Homo sapiens PHYH – Phytanoyl-CoA dioxygenase, peroxisomal (entries 1 to 150 of 301)

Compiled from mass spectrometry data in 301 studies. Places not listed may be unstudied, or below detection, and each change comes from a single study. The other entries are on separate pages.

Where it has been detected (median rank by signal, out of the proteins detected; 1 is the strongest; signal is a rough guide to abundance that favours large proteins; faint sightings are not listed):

  KM12SM cells  rank 520 of 6700 (1 study)
  KM12C cells  rank 750 of 6800 (1 study)
  liver spheroids  rank 880 of 5900 (1 study)
  liver  rank 790 of 4700 (19 studies, middle half 570 to 990)
  hepatocytes  rank 690 of 3500 (7 studies, 380 to 820)
  metastatic pancreatic ductal adenocarcinoma tumor  rank 980 of 7000 (1 study)
  primary hepatocytes  rank 850 of 4900 (3 studies, 670 to 1000)
  hepatocyte spheroids  rank 760 of 3200 (3 studies, 660 to 800)
  kidney tubulointerstitium  rank 1200 of 6800 (1 study)
  GSC456 glioblastoma stem cells  rank 1300 of 7000 (1 study)
  interventricular septum  rank 1300 of 5400 (1 study)
  Huh7 cells (Homo sapiens with MERS coronavirus)  rank 1600 of 6900 (1 study)
  NCI-H660 cells  rank 1900 of 9500 (1 study)
  kidney cortex  rank 1500 of 4600 (2 studies, 1400 to 1500)
  Huh7 cells (Homo sapiens with SARS coronavirus)  rank 1800 of 6500 (1 study)
  HepaRG cells  rank 1100 of 2000 (1 study)
  pericytes  rank 2100 of 6500 (1 study)
  adrenal gland  rank 2100 of 6300 (1 study)
  kidney  rank 1600 of 3600 (6 studies, 1100 to 2500)
  AML cells  rank 2100 of 6200 (2 studies, 1700 to 2400)
  B-ALL cells  rank 1200 of 1800 (1 study)
  KM12 cells  rank 1800 of 4300 (1 study)
  T47D cells  rank 2100 of 5900 (3 studies, 1800 to 3000)
  foreskin fibroblasts  rank 2400 of 7200 (1 study)
  kidney tubules  rank 2000 of 5000 (1 study)
  Huh7 cells (Homo sapiens with Severe acute respiratory syndrome coronavirus 2)  rank 2500 of 7600 (1 study)
  Hep3B2.1-7 cells  rank 2300 of 6600 (1 study)
  induced hepatocytes  rank 2300 of 5900 (1 study)
  iPSC-derived midbrain progenitor cells  rank 2400 of 6700 (1 study)
  proximal tubular epithelial cells  rank 2400 of 6400 (1 study)
  BT-20 cells  rank 2700 of 8100 (1 study)
  pericytes (Homo sapiens with Severe acute respiratory syndrome coronavirus 2)  rank 2500 of 6500 (1 study)
  pericytes (Homo sapiens with Human immunodeficiency virus 1 with Severe acute respiratory syndrome coronavirus 2)  rank 2500 of 6500 (1 study)
  colon goblet cells  rank 2600 of 6800 (1 study)
  Caco-2 cells (Homo sapiens with Severe acute respiratory syndrome coronavirus 2)  rank 2300 of 5200 (3 studies, 2300 to 2900)
  iPSC-derived cardiomyocytes  rank 3400 of 11000 (1 study)
  mammary xenograft tumor (Homo sapiens with Mus musculus)  rank 2900 of 8100 (1 study)
  left ventricle  rank 2300 of 5000 (3 studies, 2200 to 2900)
  NCI-H2030 cells  rank 2600 of 6200 (1 study)
  GP2d cells  rank 2600 of 6200 (1 study)
  prostate tumor orthograft (Homo sapiens with Mus musculus)  rank 1700 of 2700 (1 study)
  LNCaP cells  rank 2700 of 6400 (4 studies, 1700 to 3000)
  SK-OV-3 cells  rank 2300 of 4800 (1 study)
  mammary epithelial and breast cancer cell lines  rank 2200 of 4300 (1 study)
  A549-ACE2 cells  rank 2800 of 6300 (1 study)
  RMG-1 cells  rank 1800 of 2500 (1 study)
  colon organoids  rank 3100 of 7500 (1 study)
  renal proximal tubular epithelial cells (Homo sapiens with BK polyomavirus)  rank 2800 of 6400 (1 study)
  amniotic fluid cells  rank 1900 of 2700 (1 study)
  LGG275 astrocytoma cells  rank 2600 of 5300 (1 study)
  liver metastasis  rank 3000 of 7000 (1 study)
  LNCaP AI cells  rank 3000 of 6700 (1 study)
  renal proximal tubular epithelial cells  rank 2900 of 6400 (1 study)
  skeletal muscle  rank 2000 of 3200 (5 studies, 1800 to 2300)
  Calu-3 cells  rank 3100 of 7400 (2 studies, 2500 to 3800)
  AsPC-1 cells  rank 3000 of 6700 (1 study)
  cervical squamous cell carcinoma cells  rank 2900 of 6300 (1 study)
  cortical organoids  rank 2600 of 4900 (1 study)
  A549 cells (Homo sapiens with Influenza A virus)  rank 3500 of 8600 (3 studies, 3000 to 4100)
  A549 cells (Homo sapiens with Simian adenovirus Y25 with Severe acute respiratory syndrome coronavirus 2)  rank 3000 of 6400 (1 study)
  myocardium  rank 2900 of 6000 (1 study)
  BT-549 cells  rank 3200 of 7200 (2 studies, 3200 to 3300)
  left atrium  rank 2800 of 5300 (1 study)
  Huh7 cells  rank 3400 of 7900 (6 studies, 1400 to 5900)
  22Rv1 cells  rank 3200 of 7000 (2 studies, 3000 to 3400)
  differentiated neural progenitor cells  rank 3000 of 5900 (1 study)
  soleus muscle  rank 2600 of 4700 (2 studies, 1600 to 3700)
  Caco-2 cells  rank 2800 of 5200 (5 studies, 1500 to 4200)
  right atrium  rank 2800 of 5200 (2 studies, 2800 to 2900)
  prostate cancer cells  rank 3900 of 9600 (1 study)
  NALM-6 cells  rank 3600 of 8100 (1 study)
  293T cells  rank 3500 of 7600 (1 study)
  valve interstitial cells  rank 3500 of 7600 (1 study)
  SW620 cells  rank 3300 of 6800 (1 study)
  N/TERT-1 keratinocytes  rank 3400 of 6900 (1 study)
  THP-1 cells  rank 3100 of 6000 (5 studies, 2600 to 3800)
  A549 cells  rank 3500 of 7400 (13 studies, middle half 3100 to 3800)
  293T cells (Homo sapiens with Severe acute respiratory syndrome coronavirus 2)  rank 3500 of 7600 (1 study)
  MCF7 cells  rank 3500 of 7300 (8 studies, middle half 3300 to 4600)
  Hs 578T cells  rank 3000 of 5500 (1 study)
  THP-1 macrophages (Homo sapiens with Vaccinia virus)  rank 3500 of 7200 (1 study)
  MEL202 R625G-DEG cells  rank 3700 of 7900 (1 study)
  transplanted colon organoids  rank 3400 of 6700 (1 study)
  colorectal cancer organoids  rank 3300 of 6200 (1 study)
  KM12L4a cells  rank 3100 of 5600 (1 study)
  A549-ACE2 cells (Homo sapiens with Severe acute respiratory syndrome coronavirus 2)  rank 3200 of 5500 (2 studies, 3100 to 3200)
  Calu-3 cells (Homo sapiens with Severe acute respiratory syndrome coronavirus 2)  rank 3700 of 7400 (3 studies, 3200 to 3900)
  jejunal enterocytes  rank 3300 of 6200 (1 study)
  OV231 cells  rank 3600 of 7200 (1 study)
  THP-1 macrophages  rank 3400 of 6300 (2 studies, 3200 to 3600)
  cancer cell lines  rank 3700 of 7300 (1 study)
  CaOV3 cells  rank 3100 of 5000 (1 study)
  MDA-MB-231 cells  rank 4200 of 9300 (5 studies, 3200 to 6400)
  mesenchymal stem cells  rank 3600 of 6800 (1 study)
  intestinal organoid monolayers (Homo sapiens with microbial community)  rank 3500 of 6300 (1 study)
  embryoid bodies  rank 3700 of 7200 (1 study)
  SNU-423 cells  rank 3600 of 6600 (1 study)
  ovarian clear cell carcinoma cells  rank 3500 of 6100 (1 study)
  A549-ACE2 cells (Homo sapiens with Severe acute respiratory syndrome-related coronavirus)  rank 3100 of 4800 (1 study)
  RKO cells  rank 3800 of 7100 (2 studies, 3700 to 3800)
  heart  rank 2900 of 4200 (1 study)
  iPSC-derived myoblasts  rank 3400 of 5700 (1 study)
  GAMG cells  rank 3600 of 6600 (1 study)
  A549-hACE2 cells  rank 3700 of 6700 (1 study)
  SW480 cells  rank 4000 of 7700 (4 studies, 2600 to 6300)
  kidney tubular epithelial cells  rank 4400 of 9200 (1 study)
  blastocyst  rank 3500 of 5800 (1 study)
  LS174T cells  rank 3600 of 6000 (1 study)
  VL-17A cells  rank 3600 of 6100 (1 study)
  fibroblasts (Homo sapiens with human cytomegalovirus)  rank 3800 of 6600 (1 study)
  iPSC-derived cardioids  rank 3200 of 4600 (1 study)
  iPSC-derived neuronal cells  rank 4100 of 7600 (1 study)
  T-ALL cells  rank 4100 of 7500 (1 study)
  LS1034 cells  rank 4200 of 7900 (1 study)
  cultured adipocytes  rank 3700 of 6000 (1 study)
  U937 cells  rank 4100 of 7300 (1 study)
  A549-hACE2 cells (Homo sapiens with Severe acute respiratory syndrome coronavirus 2)  rank 3900 of 6700 (1 study)
  MCF7 and T47D cells  rank 4100 of 7400 (1 study)
  PC-3 cells  rank 4200 of 7600 (3 studies, 4100 to 4600)
  HFFF-TERT fibroblasts (Homo sapiens with Human betaherpesvirus 5)  rank 4300 of 7800 (1 study)
  osteoblasts  rank 4100 of 7100 (1 study)
  1321N1 cells  rank 5100 of 11000 (1 study)
  NCI-H1568 cells  rank 4100 of 7200 (1 study)
  midbrain organoids  rank 3900 of 6300 (1 study)
  MV4-11 cells  rank 4000 of 6700 (3 studies, 3400 to 4200)
  ARPE-19 cells  rank 4500 of 8300 (1 study)
  fibroblasts  rank 4200 of 7300 (1 study)
  retinal pigment epithelium  rank 4200 of 7100 (1 study)
  SH-SY5Y cells  rank 4800 of 9400 (5 studies, 3800 to 6500)
  microglia  rank 4200 of 7200 (1 study)
  embryonic stem cells  rank 4500 of 8100 (4 studies, 2700 to 5000)
  fibroblasts (Homo sapiens with Murine respirovirus)  rank 4300 of 7300 (1 study)
  cerebral organoids  rank 4000 of 6100 (2 studies, 2900 to 5100)
  SUM159PT cells  rank 4200 of 6800 (2 studies)
  MIA PaCa-2 cells  rank 4300 of 7000 (3 studies, 3200 to 5600)
  PANC-1 cells  rank 4600 of 8200 (2 studies, 4400 to 4900)
  HepG2 cells  rank 4400 of 7500 (8 studies, middle half 3400 to 5100)
  hepatic stellate cells  rank 4100 of 6400 (1 study)
  dermal fibroblasts  rank 4200 of 6700 (2 studies, 2800 to 5600)
  synovial membrane  rank 4300 of 7000 (1 study)
  prefrontal cortex  rank 4800 of 8500 (1 study)
  colorectal tumor  rank 5200 of 10000 (1 study)
  A2780 cells  rank 4500 of 7600 (2 studies, 4100 to 5000)
  MOLM-13 cells  rank 4300 of 6600 (2 studies, 2200 to 6300)
  sperm  rank 4200 of 6300 (2 studies, 2700 to 5600)
  OCI-AML3 cells  rank 4100 of 6000 (1 study)
  iPSC-derived neural cells  rank 4800 of 8300 (1 study)
  granulosa cells  rank 4000 of 5700 (1 study)
  germinal vesicle oocytes  rank 4100 of 6000 (1 study)
  mesangial cells  rank 4400 of 6800 (1 study)